# QPCT (Glutaminyl-peptide cyclotransferase), Homo sapiens

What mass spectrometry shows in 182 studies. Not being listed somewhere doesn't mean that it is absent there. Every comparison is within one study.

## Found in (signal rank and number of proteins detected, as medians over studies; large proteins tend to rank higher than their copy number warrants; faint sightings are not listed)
urine  #86 of 730 (15 studies, middle half 70 to 100)
arterial media  #150 of 670 (1 study)
sweat  #220 of 920 (2 studies, 210 to 220)
stratum corneum  #430 of 3500 (1 study)
seminal plasma  #230 of 780 (1 study)
pancreatic islets  #600 of 5200 (2 studies, 560 to 630)
intervertebral disc (Homo sapiens with Mycobacterium tuberculosis)  #310 of 1400 (1 study)
aqueous humor  #240 of 780 (5 studies, 140 to 310)
blood neutrophils  #620 of 3800 (9 studies, middle half 570 to 690)
cerebrospinal fluid  #300 of 760 (22 studies, middle half 260 to 380)
semen  #390 of 1300 (2 studies, 350 to 440)
vitreous humor  #290 of 610 (2 studies, 230 to 340)
carotid atherosclerotic plaque  #820 of 4400 (1 study)
sputum  #520 of 1800 (2 studies, 500 to 540)
white blood cells  #580 of 2100 (2 studies, 350 to 810)
kidney stone  #260 of 400 (1 study)
amniotic fluid  #620 of 1700 (2 studies, 610 to 620)
neutrophils  #830 of 3100 (4 studies, 490 to 1400)
tear fluid  #780 of 2400 (5 studies, 340 to 2300)
surgical drain fluid  #670 of 1700 (1 study)
stem cell-derived islets  #1200 of 4700 (1 study)
blood plasma  #570 of 930 (3 studies, 410 to 680)
drain fluid  #750 of 1500 (1 study)
prostate  #990 of 2500 (1 study)
3D intestinal model  #700 of 1100 (1 study)
intervertebral disc  #860 of 1400 (1 study)
uterine fluid  #1300 of 2400 (1 study)
organotypic epidermis  #2100 of 6700 (1 study)
pancreatic β-like cell spheroids  #1300 of 2400 (1 study)
paraganglioma  #1600 of 3500 (1 study)
gingival crevicular fluid (Homo sapiens with microbial community)  #1400 of 2500 (1 study)
prostate cancer organoids  #2400 of 7100 (1 study)
thoracic aorta  #2400 of 6800 (1 study)
skin  #1800 of 3600 (6 studies, 89 to 2200)
low-density neutrophils  #1800 of 3200 (1 study)
small airway  #1700 of 2600 (1 study)
pelvis  #2500 of 5400 (1 study)
colon  #2500 of 4800 (1 study)
honeycomb cyst airway  #2300 of 3500 (1 study)
vertebra  #2900 of 5700 (1 study)
pelvis bone marrow  #2800 of 5500 (1 study)
craniopharyngioma  #2300 of 3600 (1 study)
MM.1S cells  #3300 of 6800 (3 studies, 2900 to 5600)
liver metastasis  #3500 of 7000 (1 study)
breast  #3600 of 7300 (1 study)
melanoma  #3600 of 7300 (3 studies, 1900 to 4100)
rectal cancer  #2700 of 4000 (1 study)
SK-MEL-239 cells  #2900 of 4700 (1 study)
transplanted colon organoids  #3500 of 6700 (1 study)
lung tumor  #3600 of 6800 (2 studies, 2600 to 4600)
pancreatic neuroendocrine neoplasm  #3600 of 7000 (1 study)
colon goblet cells  #3600 of 6800 (1 study)
adrenal gland  #3700 of 6900 (2 studies, 2800 to 4600)
vertebra bone marrow  #3300 of 5400 (1 study)
sperm  #3200 of 5000 (3 studies, 2700 to 3900)
bronchoalveolar lavage fluid  #3100 of 4600 (1 study)
anterior lens capsule  #3400 of 5500 (1 study)
Ramos cells  #3900 of 6600 (1 study)
TT cells  #4400 of 8100 (1 study)
SK-MEL-28 cells  #5400 of 11000 (1 study)
colon organoids  #4500 of 7500 (1 study)
exocrine pancreas  #4300 of 6700 (1 study)
ovarian tumor  #4300 of 6400 (1 study)
SW480 cells  #5000 of 8500 (1 study)
lung  #5800 of 9800 (2 studies, 4500 to 7100)
A549 cells  #5200 of 7900 (1 study)
pancreatic tumor  #5400 of 8200 (2 studies, 4700 to 6100)
Merkel cell carcinoma xenograft tumor (Homo sapiens with Mus musculus)  #6600 of 11000 (1 study)

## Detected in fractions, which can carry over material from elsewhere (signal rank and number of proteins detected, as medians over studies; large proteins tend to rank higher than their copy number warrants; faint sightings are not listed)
SW480 cells, culture medium  #57 of 3700 (2 studies, 45 to 69)
colorectal cancer organoids, culture medium  #80 of 3700 (1 study)
HT-29 cells, culture medium  #63 of 2200 (1 study)
COLO 205 cells, culture medium  #66 of 2200 (1 study)
HEK293 cells, culture medium  #69 of 1300 (1 study)
salivary pellicle, 3-min pellicle  #59 of 440 (1 study)
HCC4018 cells, culture medium  #150 of 1500 (1 study)
urine, extracellular vesicles  #150 of 1300 (4 studies, 99 to 300)
Kelly cells, culture medium  #120 of 690 (1 study)
cerebrospinal fluid, extracellular vesicles  #190 of 1300 (1 study)
MIA PaCa-2 cells, culture medium  #240 of 1800 (2 studies, 160 to 320)
IGR37 cells, insoluble secretome fraction  #120 of 420 (1 study)
NB-19 cells, culture medium  #170 of 750 (1 study)
mesenchymal stem cells, culture medium  #200 of 950 (1 study)
HEK293T cells, culture medium  #260 of 1600 (1 study)
PANC-1 cells, culture medium  #310 of 2000 (2 studies, 50 to 560)
bone marrow mesenchymal stromal cells, culture medium  #430 of 1900 (1 study)
pancreatic cancer cell lines, culture medium  #460 of 1800 (1 study)
stem cells from human exfoliated deciduous teeth, culture medium  #520 of 2100 (1 study)
COLO 205 cells, extracellular vesicles  #530 of 2100 (1 study)
SW480 cells, extracellular vesicles  #530 of 2000 (1 study)
MDA-MB-231 cells, culture medium  #690 of 2700 (1 study)
HUVEC, culture medium  #830 of 3100 (1 study)
NBL-S cells, plasma membrane  #1000 of 4800 (1 study)
LS1034 cells, culture medium  #1300 of 5700 (1 study)

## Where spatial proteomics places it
nucleus (UniProt gives secreted)  NCI-H1568 cells, NCI-H727 cells

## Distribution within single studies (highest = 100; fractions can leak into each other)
skin cancer cell lines 100, thyroid cancer cells 25, breast cancer cell lines 25, pleura cancer cell lines 23, down to kidney cancer cell lines 21
pelvis 100, vertebra 69, skull 41
NCI-H23 cells culture medium 100, NCI-H1437 cells culture medium 83

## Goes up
about 31-33 weeks vs about 20 weeks of gestation, in albumin-depleted amniotic fluid from pregnant women: 1.6-fold (n=7)
goblet cells vs stem cells, in goblet cells of human colon organoids grown in vitro vs stem cells of human colon organoids grown in vitro: 1.7-fold (n=3)
microsatellite stable colorectal cancer vs healthy colon, in newly synthesized secreted proteins in culture medium of patient-derived colon organoids: 9.1-fold (n=3)
AOX expression in COX6B1 knockout vs COX6B1 knockout, in human HEK293 cells: 1.7-fold (n=3)
25 µM mitragynine (24 h) vs DMSO vehicle, in human HT-29 colorectal adenocarcinoma cells: 3.1-fold (n=5)
50 µM mitragynine (24 h) vs DMSO vehicle, in human HT-29 colorectal adenocarcinoma cells: 3-fold (n=5)
10 mM FAC vs untreated, in human Huh7 hepatoma cells: 2.5-fold (n=4)
10 mM FAC with copper vs untreated, in human Huh7 hepatoma cells: 2.7-fold (n=4)
basal-out suspension culture vs Matrigel culture, both in differentiation medium for 6 days, in human jejunal enteroids derived from adult stem cells: quantified only in Basal-out enteroids (n=4)
IL-1β priming vs unprimed, in conditioned medium of placenta-derived mesenchymal stromal cells from human donors: 2.3-fold (n=3)
rosiglitazone vs DMSO (8 days), in in vitro differentiated human SGBS adipocytes: 2.3-fold (n=3)
10 µM TBBPA vs DMSO (8 days), in in vitro differentiated human SGBS adipocytes: 13-fold (n=4)
10 µM TBBPS vs DMSO (8 days), in in vitro differentiated human SGBS adipocytes: 2.3-fold (n=4)
10 µM TCBPA vs DMSO (8 days), in in vitro differentiated human SGBS adipocytes: 3.2-fold (n=4)
10 µM TCBPS vs DMSO (8 days), in in vitro differentiated human SGBS adipocytes: 2.5-fold (n=4)
abrocitinib 4 weeks vs before treatment, lesional skin, in skin tape strips from adults with moderate-to-severe atopic dermatitis, abrocitinib arm: 2.1-fold (n=11)

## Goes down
A. baumannii outer membrane vesicles (100 μg/ml, 3 h) vs PBS, in human A549 lung epithelial cells: 3.4-fold (n=5)
triple-negative breast tumor vs matched adjacent non-tumor tissue, in surgically resected breast tissue from patients with triple-negative breast cancer: 2.3-fold (n=9)
leader vs follower subpopulation, in conditioned medium of human H1299 leader subpopulation cells vs conditioned medium of human H1299 follower subpopulation cells: 6.4-fold (n=4)
3D bioreactor vs 2D plate culture, exomeres, in conditioned medium of human DiFi colorectal cancer cells: 7.3-fold (n=3)
3D bioreactor vs 2D plate culture, supermeres, in conditioned medium of human DiFi colorectal cancer cells: 4.6-fold (n=3)
hypoxia (1% O2, 1 week) vs normoxia (21% O2), in human HEK293 wild-type cells: 1.7-fold (n=3)
day 1 vs day 0 of neuronal differentiation, in H9 human embryonic stem cells differentiating into induced neurons by NGN2 induction: 3.2-fold (n=2)
day 2 vs day 0 of neuronal differentiation, in H9 human embryonic stem cells differentiating into induced neurons by NGN2 induction: 5-fold (n=2)
day 4 vs day 0 of neuronal differentiation, in H9 human embryonic stem cells differentiating into induced neurons by NGN2 induction: 11-fold (n=2)
day 6 vs day 0 of neuronal differentiation, in H9 human embryonic stem cells differentiating into induced neurons by NGN2 induction: 9.8-fold (n=2); this study has 3 more such comparisons
iPSC 201B7 vs parental dermal fibroblasts, in human induced pluripotent stem cells 201B7 vs human dermal fibroblasts HDF1388 in culture: 2.7-fold (n=3)
palbociclib (7 days) vs DMSO, in serum-free culture medium of human MDA-MB-231 breast cancer cells: 2.1-fold (n=3)
E14 (1 µM, 18 h) vs DMSO, in human MM.1S multiple myeloma cells: 2.9-fold (n=4)
M1 polarization (LPS + IFN-gamma) vs M2 polarization (IL-4 + IL-13), in in vitro polarized macrophages derived from blood monocytes of healthy donors: quantified only in M2 macrophages (n=3)
crenolanib vs PDGFB, in conditioned medium of human pancreatic stellate cells: 1.5-fold (n=3)
CKD stage 3 vs healthy controls, in urine of adult people: 3.4-fold (n=6)
CKD stage 5 vs healthy controls, in urine of adult people: 23-fold (n=6)
CKD stage 5 vs CKD stage 1, in urine of adult people: 9.9-fold (n=9)
Crohn's disease vs healthy controls, in urine of human adults: 1.7-fold (n=50)
recipients 4 weeks after transplantation vs donors before transplantation, in urine of people in living kidney transplantation: 2.3-fold (n=23)

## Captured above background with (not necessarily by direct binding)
nanoparticle set B enrichment vs no nanoparticles, in human cerebrospinal fluid peptides in the flow-through of mixed-mode anion exchange glycopeptide enrichment: 7-fold (n=2)
Sid bait pull-down vs resin without bait, untreated cells, in Sid-bait resin pull-downs from human cultured cells: 9.1-fold (n=3)
Sid bait pull-down vs resin without bait, monensin-treated cells, in Sid-bait resin pull-downs from human cultured cells: 8.6-fold (n=3)
SpCas9-Flag pull-down vs negative control pull-down, in anti-FLAG pull-downs from human DU145 cells: quantified only in SpCas9-Flag (n=3)
FLAG-PYROXD1 pull-down vs parental control, without NADP+, in anti-FLAG immunoprecipitates from human HEK293 cells expressing FLAG-PYROXD1 vs anti-FLAG immunoprecipitates from human HEK293 cells (parental): 2.1-fold (n=3)
RHBDL4-FLAG pull-down vs untagged control pull-down, in anti-FLAG pull-downs from microsomes of human HEK293T cells: 3.1-fold (n=3)
biotinylated glycoproteins vs non-biotinylated background, parental cells, in culture medium of human 293T cells: 140-fold (n=4)
biotinylated glycoproteins vs non-biotinylated background, TECPR2 mutant cells, in culture medium of human 293T cells: 230-fold (n=4)
HA-NS1 (F103/M106, G184) pull-down vs untransfected control, in anti-HA pull-downs from human HEK293T cells: 4.4-fold (n=4)
full-length HA-NS1 (PR8, S103/I106, G184) pull-down vs untransfected control, in anti-HA pull-downs from human HEK293T cells: 3.4-fold (n=4)
NUDT5 Y74F-3xFlag pull-down vs untagged control pull-down, in anti-FLAG pull-downs from human HEK293T cells: 3.1-fold (n=3, technical repeats)

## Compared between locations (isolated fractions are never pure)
CAF secretome vs colorectal cancer cell secretome, in Homo sapiens culture medium: 2-fold lower (n=9)
extracellular vesicles vs input CSF, in Homo sapiens cerebrospinal fluid: 2.6-fold higher (n=2, technical repeats)
supermeres vs extracellular vesicle pellet, 2D culture, in conditioned medium of human DiFi colorectal cancer cells: 3.6-fold higher (n=3)
fibroblastic foci vs IPF alveoli, in laser-capture microdissected formalin-fixed lung tissue from humans: quantified only in IPF alveoli (n=12)
low-density vs normal-density neutrophils, both after surgery, in Homo sapiens: 22-fold lower (n=4)
islets vs exocrine tissue, non-pregnant, in Homo sapiens: 9.6-fold higher (n=6)
skull vs pelvis, in Homo sapiens: 2-fold lower (n=15)
skull vs vertebra, in Homo sapiens: 1.6-fold lower (n=15)